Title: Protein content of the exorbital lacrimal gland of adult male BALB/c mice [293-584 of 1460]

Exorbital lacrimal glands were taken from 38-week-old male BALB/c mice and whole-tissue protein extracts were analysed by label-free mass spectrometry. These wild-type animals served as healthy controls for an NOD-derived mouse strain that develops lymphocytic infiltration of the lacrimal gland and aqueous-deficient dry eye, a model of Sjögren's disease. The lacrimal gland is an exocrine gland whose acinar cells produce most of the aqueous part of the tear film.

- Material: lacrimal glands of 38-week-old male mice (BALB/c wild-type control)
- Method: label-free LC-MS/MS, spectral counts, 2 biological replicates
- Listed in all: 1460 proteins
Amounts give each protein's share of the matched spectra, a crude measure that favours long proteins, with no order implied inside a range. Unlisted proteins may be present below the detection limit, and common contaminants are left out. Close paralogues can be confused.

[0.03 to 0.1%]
Acyl-CoA dehydrogenase family member 11 (Acad11); Medium-chain specific acyl-CoA dehydrogenase, mitochondrial (Acadm); Short-chain specific acyl-CoA dehydrogenase, mitochondrial (Acads); ATP-citrate synthase (Acly); Cytoplasmic aconitate hydratase (Aco1); Peroxisomal acyl-coenzyme A oxidase 3 (Acox3); Acetyl-coenzyme A synthetase 2-like, mitochondrial (Acss1); Actin-related protein 3 (Actr3); Alcohol dehydrogenase 1 (Adh1); Adenylosuccinate lyase (Adsl); Adenosylhomocysteinase (Ahcy); AHNAK nucleoprotein (Ahnak); Apoptosis-inducing factor 1, mitochondrial (Aifm1); Aminoacyl tRNA synthase complex-interacting multifunctional protein 1 (Aimp1); Aminoacyl tRNA synthase complex-interacting multifunctional protein 2 (Aimp2); Aldo-keto reductase family 1 member B1 (Akr1b1); Delta-1-pyrroline-5-carboxylate synthase (Aldh18a1).
Cytosolic 10-formyltetrahydrofolate dehydrogenase (Aldh1l1); Mitochondrial 10-formyltetrahydrofolate dehydrogenase (Aldh1l2); Dolichyl-phosphate beta-glucosyltransferase (Alg5); Aminomethyltransferase, mitochondrial (Amt); Annexin A1 (Anxa1); Annexin A2 (Anxa2); AP-1 complex subunit gamma-1 (Ap1g1); AP-2 complex subunit alpha-2 (Ap2a2); AP-2 complex subunit beta (Ap2b1); Adipocyte plasma membrane-associated protein (Apmap); Apolipoprotein E (Apoe); ADP-ribosylation factor GTPase-activating protein 3 (Arfgap3); Rho GDP-dissociation inhibitor 1 (Arhgdia); ADP-ribosylation factor-like protein 1 (Arl1); Argininosuccinate lyase (Asl); Asparagine synthetase [glutamine-hydrolyzing] (Asns); Asporin (Aspn).
Bifunctional purine biosynthesis protein ATIC (Atic); Endoplasmic reticulum transmembrane helix translocase (Atp13a1); ATP synthase peripheral stalk subunit b, mitochondrial (Atp5pb); ATP synthase peripheral stalk subunit d, mitochondrial (Atp5pd); ATP synthase peripheral stalk subunit OSCP, mitochondrial (Atp5po); V-type proton ATPase subunit B, brain isoform (Atp6v1b2); Beta-1,4 N-acetylgalactosaminyltransferase 1 (B4galnt1); Branched-chain alpha-ketoacid dehydrogenase kinase (Bckdk); Complement component 1 Q subcomponent-binding protein, mitochondrial (C1qbp); Calumenin (Calu); Adenylyl cyclase-associated protein 1 (Cap1); Catalase (Cat); Carbonyl reductase [NADPH] 1 (Cbr1); T-complex protein 1 subunit beta (Cct2); T-complex protein 1 subunit delta (Cct4); T-complex protein 1 subunit epsilon (Cct5); T-complex protein 1 subunit zeta (Cct6a).
T-complex protein 1 subunit theta (Cct8); CDK5 regulatory subunit-associated protein 3 (Cdk5rap3); Chymase (Cma1); UMP-CMP kinase (Cmpk1); Cytosolic non-specific dipeptidase (Cndp2); Collagen alpha-2(I) chain (Col1a2); Collagen alpha-2(VI) chain (Col6a2); Coatomer subunit epsilon (Cope); Coatomer subunit gamma-2 (Copg2); Cytochrome c oxidase subunit 4 isoform 1, mitochondrial (Cox4i1); Cysteine sulfinic acid decarboxylase (Csad); Catenin beta-1 (Ctnnb1); Cytochrome P450 (Cyp2b13); Lipoamide acyltransferase component of branched-chain alpha-keto acid dehydrogenase complex, mitochondrial (Dbt); DDRGK domain-containing protein 1 (Ddrgk1); D-dopachrome decarboxylase (Ddt); 2,4-dienoyl-CoA reductase [(3E)-enoyl-CoA-producing], mitochondrial (Decr1).
D-glutamate cyclase, mitochondrial (Dglucy); Dehydrogenase/reductase SDR family member 4 (Dhrs4); ATP-dependent RNA helicase A (Dhx9); Dihydrolipoyllysine-residue acetyltransferase component of pyruvate dehydrogenase complex, mitochondrial (Dlat); DnaJ homolog subfamily B member 11 (Dnajb11); Enoyl-CoA hydratase, mitochondrial (Echs1); Enoyl-CoA delta isomerase 1, mitochondrial (Eci1); Elongation factor 1-beta (Eef1b); Elongation factor 1-delta (Eef1d); Eukaryotic translation initiation factor 2 subunit 1 (Eif2s1); Eukaryotic translation initiation factor 2 subunit 2 (Eif2s2); Eukaryotic translation initiation factor 2 subunit 3, X-linked (Eif2s3x); Eukaryotic translation initiation factor 3 subunit D (Eif3d); Eukaryotic translation initiation factor 3 subunit H (Eif3h); Eukaryotic translation initiation factor 3 subunit L (Eif3l); Eukaryotic initiation factor 4A-II (Eif4a2); Eukaryotic translation initiation factor 4B (Eif4b).
Eukaryotic translation initiation factor 4 gamma 2 (Eif4g2); Eukaryotic translation initiation factor 5 (Eif5); Ectonucleotide pyrophosphatase/phosphodiesterase family member 3 (Enpp3); Epithelial cell adhesion molecule (Epcam); Epoxide hydrolase 1 (Ephx1); Erlin-2 (Erlin2); Endoplasmic reticulum resident protein 29 (Erp29); Exocrine gland-secreted peptide 1 (Esp1); Exocrine gland secreted peptide 18 (Esp18); Exocrine gland secreted peptide 6 (Esp6); Eukaryotic peptide chain release factor subunit 1 (Etf1); Electron transfer flavoprotein-ubiquinone oxidoreductase, mitochondrial (Etfdh); Fatty-acid amide hydrolase 1 (Faah); Fructose-1,6-bisphosphatase isozyme 2 (Fbp2); Mitochondrial fission 1 protein (Fis1); Peptidyl-prolyl cis-trans isomerase FKBP2 (Fkbp2); Peptidyl-prolyl cis-trans isomerase FKBP4 (Fkbp4).
Filamin-A (Flna); Ferritin light chain 1 (Ftl1); Glucose-6-phosphate 1-dehydrogenase X (G6pdx); Galactose-3-O-sulfotransferase 2 (Gal3st2); Galactose mutarotase (Galm); Glycine--tRNA ligase (Gars1); Glutamine amidotransferase-like class 1 domain-containing protein 3, mitochondrial (Gatd3); Glutaryl-CoA dehydrogenase, mitochondrial (Gcdh); Glutamine--fructose-6-phosphate aminotransferase [isomerizing] 1 (Gfpt1); GDP-L-fucose synthase (Gfus); Lactoylglutathione lyase (Glo1); Glutaredoxin-3 (Glrx3); Glutamate dehydrogenase 1, mitochondrial (Glud1); Glutamine synthetase (Glul); Mannose-1-phosphate guanylyltransferase catalytic subunit beta (Gmppb); Guanine nucleotide-binding protein G(I)/G(S)/G(T) subunit beta-2 (Gnb2); Golgi SNAP receptor complex member 2 (Gosr2).
Glycerol-3-phosphate dehydrogenase [NAD(+)], cytoplasmic (Gpd1); Glycerol-3-phosphate dehydrogenase 1-like protein (Gpd1l); Glucose-6-phosphate isomerase (Gpi); Glutathione peroxidase 1 (Gpx1); Glyoxylate reductase/hydroxypyruvate reductase (Grhpr); Glutathione S-transferase kappa 1 (Gstk1); Glutathione S-transferase P 1 (Gstp1); Glutathione S-transferase theta-3 (Gstt3); Histone H4 (H4c1); Trifunctional enzyme subunit beta, mitochondrial (Hadhb); 3-hydroxyisobutyrate dehydrogenase, mitochondrial (Hibadh); Protein HID1 (Hid1); Hydroxymethylglutaryl-CoA lyase, mitochondrial (Hmgcl); Heterogeneous nuclear ribonucleoprotein L (Hnrnpl); Heterogeneous nuclear ribonucleoprotein U (Hnrnpu); Haptoglobin (Hp); Heat shock protein HSP 90-alpha (Hsp90aa1).
Heat shock 70 kDa protein 4 (Hspa4); Isoleucine--tRNA ligase, cytoplasmic (Iars1); Isoleucine--tRNA ligase, mitochondrial (Iars2); Isocitrate dehydrogenase [NADP] cytoplasmic (Idh1); Isocitrate dehydrogenase [NAD] subunit alpha, mitochondrial (Idh3a); Immunoglobulin heavy constant alpha (Igha); Importin-5 (Ipo5); Lysine--tRNA ligase (Kars1); Kinesin-1 heavy chain (Kif5b); Lipocalin 11 (Lcn11); Vesicular integral-membrane protein VIP36 (Lman2); Lamin-B1 (Lmnb1); Lon protease homolog, mitochondrial (Lonp1); Lipopolysaccharide-responsive and beige-like anchor protein (Lrba); Leukotriene A-4 hydrolase (Lta4h); Lumican (Lum); Dolichyl-diphosphooligosaccharide--protein glycosyltransferase subunit MAGT1 (Magt1).
Methylcrotonoyl-CoA carboxylase beta chain, mitochondrial (Mccc2); Methylmalonyl-CoA mutase, mitochondrial (Mmut); Mannosyl-oligosaccharide glucosidase (Mogs); Putative helicase MOV-10 (Mov10); Mitochondrial carrier homolog 2 (Mtch2); Major vault protein (Mvp); Unconventional myosin-Ic (Myo1c); Alpha-N-acetylgalactosaminidase (Naga); Nucleosome assembly protein 1-like 4 (Nap1l4); ATP-dependent (S)-NAD(P)H-hydrate dehydratase (Naxd); NAD(P)H-hydrate epimerase (Naxe); NADH dehydrogenase [ubiquinone] 1 alpha subcomplex subunit 10, mitochondrial (Ndufa10); NADH dehydrogenase [ubiquinone] 1 alpha subcomplex subunit 9, mitochondrial (Ndufa9); NADH dehydrogenase [ubiquinone] flavoprotein 1, mitochondrial (Ndufv1); Glycylpeptide N-tetradecanoyltransferase 1 (Nmt1); NAD(P) transhydrogenase, mitochondrial (Nnt); Non-POU domain-containing octamer-binding protein (Nono).
Vesicle-fusing ATPase (Nsf); NSFL1 cofactor p47 (Nsfl1c); Ornithine aminotransferase, mitochondrial (Oat); Succinyl-CoA:3-ketoacid coenzyme A transferase 1, mitochondrial (Oxct1); Oxidation resistance protein 1 (Oxr1); Bifunctional 3'-phosphoadenosine 5'-phosphosulfate synthase 1 (Papss1); Bifunctional 3'-phosphoadenosine 5'-phosphosulfate synthase 2 (Papss2); Programmed cell death protein 4 (Pdcd4); Programmed cell death 6-interacting protein (Pdcd6ip); Pyruvate dehydrogenase E1 component subunit alpha, somatic form, mitochondrial (Pdha1); Peroxisomal trans-2-enoyl-CoA reductase (Pecr); Peroxisomal membrane protein PEX14 (Pex14); 6-phosphogluconate dehydrogenase, decarboxylating (Pgd); Prohibitin 1 (Phb1); Prohibitin-2 (Phb2); D-3-phosphoglycerate dehydrogenase (Phgdh); Serum paraoxonase/lactonase 3 (Pon3).
NADPH--cytochrome P450 reductase (Por); Serine/threonine-protein phosphatase 2A 65 kDa regulatory subunit A alpha isoform (Ppp2r1a); Palmitoyl-protein thioesterase 1 (Ppt1); Peroxiredoxin-2 (Prdx2); Thioredoxin-dependent peroxide reductase, mitochondrial (Prdx3); Peroxiredoxin-5, mitochondrial (Prdx5); Guanine nucleotide-exchange factor SEC12 (Preb); Glucosidase 2 subunit beta (Prkcsh); Protein PRRC1 (Prrc1); Proteasome subunit alpha type-5 (Psma5); Proteasome subunit alpha type-7 (Psma7); Proteasome subunit beta type-1 (Psmb1); 26S proteasome regulatory subunit 7 (Psmc2); 26S proteasome regulatory subunit 6A (Psmc3); 26S proteasome regulatory subunit 6B (Psmc4); 26S proteasome regulatory subunit 8 (Psmc5); 26S proteasome non-ATPase regulatory subunit 1 (Psmd1).
26S proteasome non-ATPase regulatory subunit 13 (Psmd13); 26S proteasome non-ATPase regulatory subunit 3 (Psmd3); Peptidyl-tRNA hydrolase 2, mitochondrial (Ptrh2); Ester hydrolase C11orf54 homolog (Q91V76); Sulfhydryl oxidase 1 (Qsox1); Ras-related protein Rab-2A (Rab2a); Ras-related protein Rab-7a (Rab7a); Radixin (Rdx); Transforming protein RhoA (Rhoa); RAD50-interacting protein 1 (Rint1); Large ribosomal subunit protein uL1 (Rpl10a); Large ribosomal subunit protein uL5 (Rpl11); Large ribosomal subunit protein uL11 (Rpl12); Large ribosomal subunit protein eL19 (Rpl19); Large ribosomal subunit protein uL3 (Rpl3); Large ribosomal subunit protein uL4 (Rpl4); Large ribosomal subunit protein eL6 (Rpl6).
Large ribosomal subunit protein uL30 (Rpl7); Large ribosomal subunit protein uL6 (Rpl9); Large ribosomal subunit protein P2 (Rplp2); Small ribosomal subunit protein uS9 (Rps16); Small ribosomal subunit protein eS21 (Rps21); Small ribosomal subunit protein eS1 (Rps3a); Small ribosomal subunit protein uS7 (Rps5); Small ribosomal subunit protein eS8 (Rps8); Small ribosomal subunit protein uS4 (Rps9); RNA-splicing ligase RtcB homolog (Rtcb); Small COPII coat GTPase SAR1A (Sar1a); Small COPII coat GTPase SAR1B (Sar1b); ABPA3 (Scgb1b3); Androgen-binding protein (Scgb2b3); Sterol carrier protein 2 (Scp2); Succinate dehydrogenase [ubiquinone] iron-sulfur subunit, mitochondrial (Sdhb); Signal peptidase complex catalytic subunit SEC11A (Sec11a).
Signal peptidase complex catalytic subunit SEC11C (Sec11c); Protein SEC13 homolog (Sec13); Protein transport protein Sec16A (Sec16a); SEC23-interacting protein (Sec23ip); Translocation protein SEC63 homolog (Sec63); Protein sel-1 homolog 1 (Sel1l); Serpin B6 (Serpinb6); Splicing factor, proline- and glutamine-rich (Sfpq); Sideroflexin-1 (Sfxn1); Mitochondrial dicarboxylate carrier (Slc25a10); Mitochondrial 2-oxoglutarate/malate carrier protein (Slc25a11); Electrogenic aspartate/glutamate antiporter SLC25A12, mitochondrial (Slc25a12); Solute carrier family 25 member 3 (Slc25a3); Zinc transporter SLC39A7 (Slc39a7); Beta-1-syntrophin (Sntb1); Superoxide dismutase [Cu-Zn] (Sod1); Superoxide dismutase [Mn], mitochondrial (Sod2).
Signal peptidase complex subunit 3 (Spcs3); Spectrin beta chain (Sptbn2); Spermidine synthase (Srm); Translocon-associated protein subunit alpha (Ssr1); Translocon-associated protein subunit delta (Ssr4); Stromal interaction molecule 1 (Stim1); Dolichyl-diphosphooligosaccharide--protein glycosyltransferase subunit STT3B (Stt3b); Syntaxin-5 (Stx5); Succinate--CoA ligase [ADP-forming] subunit beta, mitochondrial (Sucla2); Succinate--CoA ligase [ADP/GDP-forming] subunit alpha, mitochondrial (Suclg1); Succinate--CoA ligase [GDP-forming] subunit beta, mitochondrial (Suclg2); Prolactin-induced protein (Sval2); Heterogeneous nuclear ribonucleoprotein Q (Syncrip); TFG protein (Tfg); Thimet oligopeptidase (Thop1); Transmembrane 9 superfamily member 3 (Tm9sf3); Transmembrane emp24 domain-containing protein 3 (Tmed3).
Transmembrane protein 214 (Tmem214); Trimeric intracellular cation channel type A (Tmem38a); Tumor protein D52 (Tpd52); Tripeptidyl-peptidase 1 (Tpp1); Translocating chain-associated membrane protein 1 (Tram1); Thyroid hormone receptor interactor 11 (Trip11); Elongation factor Tu, mitochondrial (Tufm); Thioredoxin-like protein 1 (Txnl1); Ubiquitin-like modifier-activating enzyme 5 (Uba5); Ubiquitin-ribosomal protein eL40 fusion protein (Uba52); Ubiquitin-conjugating enzyme E2 L3 (Ube2l3); Ubiquitin-fold modifier 1 (Ufm1); Synaptic vesicle membrane protein VAT-1 homolog (Vat1); Vinculin (Vcl); Non-selective voltage-gated ion channel VDAC2 (Vdac2); Intermembrane lipid transfer protein VPS13C (Vps13c); WD repeat-containing protein 1 (Wdr1).
Tyrosine--tRNA ligase, cytoplasmic (Yars1); 14-3-3 protein beta/alpha (Ywhab); 14-3-3 protein theta (Ywhaq).